fliI (Flagellum-specific ATP synthase), Pseudomonas aeruginosa [Q9I4N1]

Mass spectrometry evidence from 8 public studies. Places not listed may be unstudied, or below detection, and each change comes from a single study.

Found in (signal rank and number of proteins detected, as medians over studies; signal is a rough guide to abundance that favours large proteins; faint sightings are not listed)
  cultured cells (Pseudomonas aeruginosa with Pseudomonas phage WCHPA-P1): rank 1300 of 3400 (1 study)
  cultured cells (Pseudomonas aeruginosa with Pseudomonas phage phiKZ): rank 1300 of 3000 (2 studies, 1300 to 1400)
  cultured cells: rank 1700 of 3800 (6 studies, 670 to 2700)